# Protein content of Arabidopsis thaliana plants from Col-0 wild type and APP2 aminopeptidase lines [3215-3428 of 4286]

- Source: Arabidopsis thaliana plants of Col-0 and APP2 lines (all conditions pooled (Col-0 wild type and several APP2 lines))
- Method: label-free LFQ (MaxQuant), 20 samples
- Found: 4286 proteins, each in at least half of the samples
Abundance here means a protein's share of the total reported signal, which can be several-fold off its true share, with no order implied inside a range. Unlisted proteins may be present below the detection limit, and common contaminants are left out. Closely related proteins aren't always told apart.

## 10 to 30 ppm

| Gene | Description |
| --- | --- |
| AAE5/AAE6 | Probable acyl-activating enzyme 5, peroxisomal |
| ABA2 | Xanthoxin dehydrogenase |
| ABCB29 | ABC transporter B family member 29, chloroplastic |
| ABCC14 | ABC transporter C family member 14 |
| ABH1 | Nuclear cap-binding protein subunit 1 |
| AIG2A | Protein AIG2 A |
| ALIS1 | ALA-interacting subunit 1 |
| AP5M | AP-5 complex subunit mu |
| APR1 | 5'-adenylylsulfate reductase 1, chloroplastic |
| APY1 | Apyrase 1 |
| ARP7 | Actin-related protein 7 |
| AT1G04530.1 | tetratricopeptide repeat 4 |
| AT1G06460.1 | ALPHA-CRYSTALLIN DOMAIN 31.2, alpha-crystallin domain 32.1 |
| At1g09490 | NAD-dependent epimerase/dehydratase domain-containing protein |
| At1g09870 | Multiple inositol polyphosphate phosphatase 1 |
| At1g13730 | At1g13730 |
| At1g20970 | Calponin-like domain protein |
| At1g21065 | Uncharacterized protein At1g21065 |
| AT1G21630 | Arabidopsis thaliana EH domain containing protein 2 |
| At1g22630 | Uncharacterized protein |
| At1g22850 | (thale cress) hypothetical protein |
| At1g29350 | RNA polymerase II degradation factor-like protein (DUF1296) |
| At1g33040 | Nascent polypeptide-associated complex subunit alpha-like protein 5 |
| AT1G48110 | evolutionarily conserved C-terminal region 7 |
| At1g50020 | F2J10.10 protein |
| At1g60990 | Putative transferase At1g60990, chloroplastic |
| At1g64500 | F1N19.7 |
| At1g64760 | Glucan endo-1,3-beta-glucosidase 8 |
| AT1G65540.3_neo1 | leucine zipper-EF-hand-containing transmembrane protein 2 |
| At1g66530 | Arginine--tRNA ligase, cytoplasmic |
| At1g68680 | At1g68680 |
| At1g76810 | Translation initiation factor IF-2 like protein |
| AT1G77930 | DNA J protein C65 |
| At1g80500 | Trafficking protein particle complex subunit 2 |
| At2g01600 | Putative clathrin assembly protein At2g01600 |
| At2g18510 | EMBRYO DEFECTIVE 2444 |
| At2g22795 | Uncharacterized protein |
| At2g34160 | Uncharacterized protein At2g34160 |
| At2g35605 | (thale cress) hypothetical protein |
| At2g36835 | (thale cress) hypothetical protein |
| At2g37540 | NAD(P)-binding Rossmann-fold superfamily protein |
| At2g37690 | phosphoribosylaminoimidazole carboxylase |
| At2g41040 | Uncharacterized methyltransferase At2g41040, chloroplastic |
| At3g05070 | At3g05070 |
| At3g05100 | Methyltransferase type 12 domain-containing protein |
| AT3G12080 | embryo defective 2738 |
| At3g15260 | Probable protein phosphatase 2C 39 |
| At3g15610 | Serine-threonine kinase receptor-associated protein |
| At3g22850 | (thale cress) hypothetical protein |
| At3g27050 | AT3g27050/MOJ10_14 |
| AT3G55220.1 | spliceosome-associated protein 130 b, Arabidopsis thaliana spliceosome-associated protein 130 b |
| At3g60150 | NADH dehydrogenase ubiquinone 1 alpha subcomplex assembly factor-like protein (DUF498/DUF598) |
| At3g62010 | Metal ion-binding protein |
| At3g62820 | Pectinesterase inhibitor domain-containing protein |
| At4g01870 | TolB protein-like protein |
| At4g10000 | Thioredoxin family protein |
| At4g13180 | Uncharacterized protein |
| At4g18740 | Rho termination factor |
| At4g20840 | Berberine bridge enzyme-like 21 |
| At4g24330 | At4g24330 |
| At4g26870 | Aspartate--tRNA ligase 1, cytoplasmic |
| At4g31790 | Probable diphthine methyl ester synthase |
| At4g34290 | (thale cress) hypothetical protein |
| AT4G39040.2 | CRM family member subfamily 4 |
| At4g39820 | Uncharacterized protein At4g39820 |
| At5g04420 | Acyl-CoA-binding domain-containing protein |
| At5g07340 | Calnexin homolog 2 |
| At5g07910 | Leucine-rich repeat (LRR) family protein |
| AT5G08680.1_neo1 |  |
| At5g11340 | N-terminal acetyltransferase 50 |
| At5g13560 | At5g13560 |
| At5g14790 | TOG domain-containing protein |
| At5g15610 | Uncharacterized protein At5g15610 |
| At5g15910 | NAD(P)-binding Rossmann-fold superfamily protein |
| At5g18400 | Anamorsin homolog |
| At5g18420 | CCR4-NOT transcription complex subunit 11 |
| At5g23575 | Uncharacterized protein At5g23575 |
| At5g35680 | Eukaryotic translation initiation factor 4C |
| AT5G42150.1_neo1 |  |
| At5g42220 | AT5g42220/K5J14_2 |
| AT5G47860.1_neo1 |  |
| At5g49555 | Pyridine nucleotide-disulfide oxidoreductase domain-containing protein 2 |
| AT5G52320 | cytochrome P450, family 96, subfamily A, polypeptide 4 |
| AT5G57960.2 |  |
| At5g58100 | Transmembrane protein |
| At5g64250 | Uncharacterized protein |
| At5g64270 | Nuclear protein-like |
| AVPL1 | Pyrophosphate-energized membrane proton pump 2 |
| AXR4 | Protein AUXIN RESPONSE 4 |
| B'BETA | Serine/threonine protein phosphatase 2A 57 kDa regulatory subunit B' beta isoform |
| BAG7 | BAG family molecular chaperone regulator 7 |
| BET11 | Bet1-like SNARE 1-1 |
| BETAA-AD | Beta-adaptin-like protein A |
| BGAL3 | Beta-galactosidase 3 |
| BIG3 | Brefeldin A-inhibited guanine nucleotide-exchange protein 3 |
| BIR2 | Inactive LRR receptor-like serine/threonine-protein kinase BIR2 |
| BT1 | Adenine nucleotide transporter BT1, chloroplastic/mitochondrial |
| C/VIF1 | Cell wall / vacuolar inhibitor of fructosidase 1 |
| CAD1 | Probable cinnamyl alcohol dehydrogenase 1 |
| CCB2 | Protein COFACTOR ASSEMBLY OF COMPLEX C SUBUNIT B CCB2, chloroplastic |
| CCT6B | T-complex protein 1 subunit zeta 2 |
| CML20 | Probable calcium-binding protein CML20 |
| COV1 | Protein CONTINUOUS VASCULAR RING 1 |
| CPK1/CPK2 | Calcium-dependent protein kinase 1 |
| CPN60B4 | Chaperonin 60 subunit beta 4, chloroplastic |
| CPSF73-I | Cleavage and polyadenylation specificity factor subunit 3-I |
| CRK17 | Cysteine-rich receptor-like protein kinase 17 |
| CRK30/CRK32/CRK31 | Putative cysteine-rich receptor-like protein kinase 30 |
| CSE | Caffeoylshikimate esterase |
| CSN4 | COP9 signalosome complex subunit 4 |
| CSN7 | COP9 signalosome complex subunit 7 |
| CUL1 | Cullin-1 |
| CXE5 | Probable carboxylesterase 5 |
| CXXS1 | Thioredoxin-like protein CXXS1 |
| CYP18-2 | Peptidyl-prolyl cis-trans isomerase CYP18-2 |
| DEK3 | DEK domain-containing chromatin-associated protein 3 |
| DHNAT1 | 1,4-dihydroxy-2-naphthoyl-CoA thioesterase 1 |
| DRMH1 | Dormancy-associated protein homolog 1 |
| ECHIA | Probable enoyl-CoA hydratase 1, peroxisomal |
| EDS1 | Protein EDS1 |
| ENODL13 | Early nodulin-like protein 13 |
| EPSIN2 | Clathrin interactor EPSIN 2 |
| ETFB | Electron transfer flavoprotein subunit beta, mitochondrial |
| FAAH | Fatty acid amide hydrolase |
| FKBP15-2 | Peptidyl-prolyl cis-trans isomerase FKBP15-2 |
| FPGS1 | Folylpolyglutamate synthase |
| FREE1 | Protein FREE1 |
| FTSH3 | ATP-dependent zinc metalloprotease FTSH 3, mitochondrial |
| FTSH4 | ATP-dependent zinc metalloprotease FTSH 4, mitochondrial |
| FTSHI5 | Probable inactive ATP-dependent zinc metalloprotease FTSHI 5, chloroplastic |
| GAMMA-ADR | AP-1 complex subunit gamma-1 |
| GDPD5 | Glycerophosphodiester phosphodiesterase GDPD5 |
| GGT3 | Glutathione hydrolase 3 |
| GLX2-4 | Probable hydroxyacylglutathione hydrolase 2, chloroplastic |
| GRF11 | 14-3-3-like protein GF14 omicron |
| HCF107 | Protein high chlorophyll fluorescent 107 |
| HISN3 | 1-(5-phosphoribosyl)-5-[(5-phosphoribosylamino)methylideneamino] imidazole-4-carboxamide isomerase HISN3, chloroplastic |
| IQD28 | Protein IQ-DOMAIN 28 |
| IQD32 | Protein IQ-DOMAIN 32 |
| ISA1 | Isoamylase 1, chloroplastic |
| JOX2 | Jasmonate-induced oxygenase 2 |
| KAI2 | Probable esterase KAI2 |
| LARP1A | La-related protein 1A |
| LON1 | Lon protease homolog 1, mitochondrial |
| MAMYB | Transcription factor MAMYB |
| MKK1 | Mitogen-activated protein kinase kinase 1 |
| MKK5 | Mitogen-activated protein kinase kinase 5 |
| MOS4 | Pre-mRNA-splicing factor SPF27 homolog |
| MRS2-11 | Magnesium transporter MRS2-11, chloroplastic |
| MS3 | 5-methyltetrahydropteroyltriglutamate--homocysteine methyltransferase 3, chloroplastic |
| NADK2 | NAD kinase 2, chloroplastic |
| NADP-ME4 | NADP-dependent malic enzyme 4, chloroplastic |
| NCA1 | Protein NCA1 |
| ndhL | NAD(P)H-quinone oxidoreductase subunit L, chloroplastic |
| NOA1 | NO-associated protein 1, chloroplastic/mitochondrial |
| NPF8.1 | Protein NRT1/ PTR FAMILY 8.1 |
| NUP1 | Nuclear pore complex protein NUP1 |
| P4H5 | Prolyl 4-hydroxylase 5 |
| PA200 | Proteasome activator subunit 4 |
| PABN1 | Polyadenylate-binding protein 1 |
| PAL3 | Phenylalanine ammonia-lyase 3 |
| PANK2 | Pantothenate kinase 2 |
| PAPP5 | Serine/threonine-protein phosphatase 5 |
| PATL6 | Patellin-6 |
| PCO3 | Plant cysteine oxidase 3 |
| PDS5A | Sister chromatid cohesion protein PDS5 homolog A |
| PECT1 | Ethanolamine-phosphate cytidylyltransferase |
| PER32 | Peroxidase 32 |
| PES1 | Phytyl ester synthase 1, chloroplastic |
| PFK5 | ATP-dependent 6-phosphofructokinase 5, chloroplastic |
| PFP-ALPHA2 | Pyrophosphate--fructose 6-phosphate 1-phosphotransferase subunit alpha 2 |
| PHB4 | Prohibitin-4, mitochondrial |
| PIP2-3 | Aquaporin PIP2-3 |
| PP2AB1 | Serine/threonine protein phosphatase 2A 55 kDa regulatory subunit B alpha isoform |
| PRP8A | Pre-mRNA-processing-splicing factor 8A |
| PRS1/PRS2 | Ribose-phosphate pyrophosphokinase 1, chloroplastic |
| PSL4 | Glucosidase 2 subunit beta |
| PTAC2 | Pentatricopeptide repeat-containing protein At1g74850, chloroplastic |
| PUX2 | Plant UBX domain-containing protein 2 |
| QS | Quinolinate synthase, chloroplastic |
| RABD1 | Ras-related protein RABD1 |
| RABF2B/RABF2A | Ras-related protein RABF2b |
| RAF24 | RAF-like serine/threonine-protein kinase 24 |
| RAR1 | Cysteine and histidine-rich domain-containing protein RAR1 |
| RE | Protein RETICULATA, chloroplastic |
| REM19 | B3 domain-containing protein REM19 |
| RH12 | DEAD-box ATP-dependent RNA helicase 12 |
| RH35 | DEAD-box ATP-dependent RNA helicase 35 |
| RH39 | DEAD-box ATP-dependent RNA helicase 39 |
| RIN1 | RuvB-like protein 1 |
| RPI2 | Probable ribose-5-phosphate isomerase 2 |
| RSZ22A | Serine/arginine-rich splicing factor RSZ22A |
| RTNLB5 | Reticulon-like protein B5 |
| SARD4 | Protein SAR DEFICIENT 4 |
| SEC23B | Protein transport protein SEC23 B |
| SH3P1 | SH3 domain-containing protein 1 |
| SNAP33 | SNAP25 homologous protein SNAP33 |
| SSL3 | Protein STRICTOSIDINE SYNTHASE-LIKE 3 |
| STT3A | Dolichyl-diphosphooligosaccharide--protein glycosyltransferase subunit STT3A |
| TFCB | Tubulin-folding cofactor B |
| THA2 | Probable low-specificity L-threonine aldolase 2 |
| TIC56 | Protein TIC 56, chloroplastic |
| TRPA1 | Tryptophan synthase alpha chain |
| UBP13 | Ubiquitin C-terminal hydrolase 13 |
| UGT92A1 | UDP-glycosyltransferase 92A1 |
| UKL1/UKL2 | Uridine/cytidine kinase UKL1, chloroplastic |
| UPL2 | E3 ubiquitin-protein ligase UPL2 |
| VAC14 | Protein VAC14 homolog |
| VHA-a2 | V-type proton ATPase subunit a2 |
| VPS25 | Vacuolar protein sorting-associated protein 25 |
| VSR1 | Vacuolar-sorting receptor 1 |
| VTE4 | Tocopherol O-methyltransferase, chloroplastic |
| WLIM2B | LIM domain-containing protein WLIM2b |
| YIP4B/YIP4A | Protein YIP4b |